# Canis lupus HNRNPL Heterogeneous nuclear ribonucleoprotein L

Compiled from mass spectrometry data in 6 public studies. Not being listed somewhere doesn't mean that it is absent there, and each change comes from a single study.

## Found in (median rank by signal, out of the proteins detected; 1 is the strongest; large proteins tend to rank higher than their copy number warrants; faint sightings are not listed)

SI-6 cells (Canis lupus familiaris with Influenza A virus)	rank 220 of 1300 (1 study)
MDCK cells (Canis lupus familiaris with Influenza A virus)	rank 220 of 1300 (1 study)
endothelial colony-forming cells	rank 610 of 7200 (1 study)
mammary tumor	rank 1200 of 2000 (1 study)

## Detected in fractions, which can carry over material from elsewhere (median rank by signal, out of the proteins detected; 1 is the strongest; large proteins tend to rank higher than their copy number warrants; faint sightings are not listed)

MDCK cells, extracellular vesicles	rank 120 of 780 (1 study)
duodenum, mucus	rank 300 of 3300 (1 study)
dog uterine stromal cells, extracellular vesicles	rank 400 of 2200 (1 study)
ileum, mucus	rank 550 of 3100 (1 study)
jejunum, mucus	rank 580 of 3500 (1 study)
proximal colon, mucus	rank 630 of 3200 (1 study)
distal colon, mucus	rank 710 of 3600 (1 study)